## lon (Lon protease), Pseudomonas aeruginosa

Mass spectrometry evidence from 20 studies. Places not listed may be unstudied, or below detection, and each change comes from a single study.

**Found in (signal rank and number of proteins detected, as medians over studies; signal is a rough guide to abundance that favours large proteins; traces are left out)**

  cultured cells (Pseudomonas aeruginosa with Pseudomonas phage phiKZ) — rank 180 of 3000 (2 studies, 160 to 210)
  cultured cells — rank 300 of 2800 (15 studies, middle half 200 to 430)
  cultured cells (Pseudomonas aeruginosa with Pseudomonas phage WCHPA-P1) — rank 440 of 3400 (1 study)
  intracellular in epithelial cells (Pseudomonas aeruginosa with Homo sapiens) — rank 940 of 4200 (1 study)

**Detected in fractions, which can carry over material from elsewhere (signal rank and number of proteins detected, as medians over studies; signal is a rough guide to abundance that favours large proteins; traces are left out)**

  cultured cells, polyphosphate granule-enriched pellet — rank 97 of 720 (1 study)
  cultured cells, extracellular vesicles — rank 170 of 1800 (1 study)
  cultured cells, cell surface — rank 200 of 930 (1 study)
  cultured cells, soluble fraction — rank 460 of 2200 (1 study)

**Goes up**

  Pseudomonas aeruginosa UCBPP-PA14 cells in MOPS minimal medium; nutrient-replete growth vs 48 h nitrogen starvation: 4.3× (n=4)